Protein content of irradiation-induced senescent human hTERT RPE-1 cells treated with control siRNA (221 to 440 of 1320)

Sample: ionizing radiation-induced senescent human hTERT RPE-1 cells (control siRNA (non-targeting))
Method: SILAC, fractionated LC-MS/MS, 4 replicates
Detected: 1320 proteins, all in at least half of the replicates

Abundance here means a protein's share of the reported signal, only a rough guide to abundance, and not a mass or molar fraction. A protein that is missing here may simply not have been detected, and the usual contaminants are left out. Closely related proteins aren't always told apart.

RPS20: 0.054%; RPL7: 0.054%; SYNCRIP: 0.054%; RPL11: 0.054%; GARS1: 0.054%; RPL13A: 0.053%; HYOU1: 0.053%; YWHAB: 0.052%; ACTR2: 0.051%; PSMA7: 0.051%; TCP1: 0.051%; PRKCSH: 0.05%; RPL15: 0.05%; HK1: 0.049%; GSN: 0.049%; LASP1: 0.048%; RPL18: 0.048%; SOD1: 0.048%; DDOST: 0.047%; MDH1: 0.047%; HNRNPH1: 0.047%; STRAP: 0.047%.
USP5: 0.047%; RCN1: 0.046%; LRRC59: 0.046%; HSPE1: 0.046%; SLC25A3: 0.046%; CCT6A: 0.046%; RPL14: 0.044%; PRDX5: 0.044%; RPL23A: 0.044%; PRDX3: 0.044%; CBR1: 0.044%; RPS10/RPS10P5: 0.044%; PDIA4: 0.043%; PSMD2: 0.043%; PCBP1: 0.043%; SFPQ: 0.043%; PSME2: 0.043%; DCTN2: 0.042%; FBLN1: 0.042%; PABPC1: 0.042%; RPL31: 0.042%; CAPZA1: 0.042%.
FHL2: 0.042%; ALDH1A3: 0.041%; RPN2: 0.041%; RAB11B/RAB11A: 0.041%; SEPTIN9: 0.04%; DDX39B/DDX39A: 0.04%; UGDH: 0.04%; PDCD6IP: 0.04%; TUBA1A/TUBA3D/TUBA3C/…: 0.04%; SLC3A2: 0.04%; SET/SETSIP: 0.039%; LAMP1: 0.039%; CAVIN1: 0.039%; GBE1: 0.039%; YBX1: 0.039%; FKBP1A: 0.039%; STIP1: 0.038%; RPL26: 0.038%; AP2B1: 0.038%; CAV1: 0.038%; GOT2: 0.038%; TPT1: 0.038%.
SEC23A: 0.037%; COPB1: 0.037%; GFPT1: 0.037%; UBE2V1: 0.037%; BSG: 0.037%; PHB2: 0.037%; HNRNPA3: 0.036%; SEC31A: 0.036%; RPS7: 0.036%; RPL10/RPL10L: 0.036%; CAPZB: 0.035%; SERBP1: 0.035%; ATP1A1: 0.035%; FASN: 0.035%; HSPA4: 0.035%; ARPC5: 0.035%; RPL27A: 0.035%; CLTA: 0.035%; ITGA3: 0.034%; HNRNPM: 0.034%; PSMA5: 0.034%; CAPNS1: 0.034%.
S100A16: 0.034%; HADHB: 0.033%; ATP5PO: 0.033%; RPS14: 0.033%; ACADVL: 0.033%; ITGAV: 0.033%; WARS1: 0.032%; TUBB6: 0.032%; NPC2: 0.032%; SEPTIN11: 0.032%; AKR1A1: 0.032%; RPL17: 0.031%; RPL10A: 0.031%; CCT4: 0.031%; RPS25: 0.031%; RPS5: 0.031%; MAP1B: 0.031%; COPG1: 0.031%; CCT7: 0.031%; NPEPPS: 0.03%; PRDX4: 0.03%; Actin-related protein 2/3 complex subunit 1A (A0A1W2PNV4): 0.03%.
ACTC1/ACTA1: 0.029%; SPARC: 0.029%; RPL9: 0.029%; SEPTIN2: 0.029%; RPL34: 0.029%; TXNDC17: 0.029%; RPS27L/RPS27: 0.029%; ANXA4: 0.029%; UBE2N/UBE2NL: 0.028%; DPYSL3: 0.028%; NACA: 0.028%; PSMD11: 0.028%; PSMA1: 0.028%; COPB2: 0.028%; MARCKS: 0.028%; LXN: 0.027%; IGFBP7: 0.027%; HADHA: 0.027%; TMED10: 0.027%; ILF3: 0.027%; KPNB1: 0.027%; RPS26/RPS26P11: 0.026%.
TBCA: 0.026%; ARPC3: 0.026%; HDGF: 0.026%; CCT5: 0.026%; CNN3: 0.026%; PDLIM7: 0.026%; ASPH: 0.026%; EIF4H: 0.026%; PSMA6: 0.026%; SEC22B: 0.026%; PA2G4: 0.026%; ST13/ST13P4/ST13P5: 0.026%; PPA1: 0.025%; PPP1CA/PPP1CC: 0.025%; TUFM: 0.025%; IARS1: 0.025%; ANXA7: 0.025%; HNRNPA0: 0.025%; SH3BGRL: 0.025%; CMPK1: 0.025%; PFKP: 0.025%; CDC42: 0.025%.
GNAI2: 0.025%; RPL28: 0.025%; ANXA11: 0.025%; EIF2S3/EIF2S3B: 0.024%; RPS23: 0.024%; RPL35A: 0.024%; MRTFB: 0.024%, detected in 3 of 4; HMGB1: 0.024%; PSMB1: 0.024%; PCBP2: 0.024%; HPCAL1: 0.024%; PSMB5: 0.024%; EIF3C/EIF3CL: 0.024%; ATP2A2: 0.024%; XRCC6: 0.024%; RPS6: 0.024%; ZNF184/ZNF514/ZNF610/…: 0.024%, detected in 2 of 4; ELOB: 0.023%; GLO1: 0.023%; LMAN1: 0.023%; RPS17: 0.023%; APMAP: 0.023%.
SEC61B: 0.023%; ACTR1A: 0.023%; PAPSS2: 0.023%; ATIC: 0.023%; TMSB4X: 0.023%; SEC61A1/SEC61A2: 0.023%; H2BC26/H2BC21/H2BC3/…: 0.023%; RPL19: 0.022%; MYDGF: 0.022%; ETFB: 0.022%; RPL38: 0.022%; GOT1: 0.022%; SEPTIN7: 0.022%; DDX1: 0.022%; RPL21: 0.022%; DHFR: 0.022%; PGRMC2: 0.022%; RPL24: 0.021%; RPS28: 0.021%; RPL36: 0.021%; TMED9: 0.021%; RPL32: 0.021%.
PPP2R1A: 0.021%; ATP5F1D: 0.021%; RAP1B/RAP1BL: 0.021%; SRSF3: 0.021%; FABP5: 0.02%; MYO1C: 0.02%; PSMC1: 0.02%; TARS1: 0.02%; CYB5R3: 0.02%; RAB7A: 0.02%; AKR1B1: 0.02%; SLC25A5: 0.02%; PTBP1: 0.02%; PFN2: 0.02%; APRT: 0.019%; ANP32A: 0.019%; CEP83: 0.019%; RARS1: 0.019%; HLA-A: 0.019%; H1-2/H1-4/H1-3: 0.019%; SUMO4: 0.019%; GNS: 0.019%.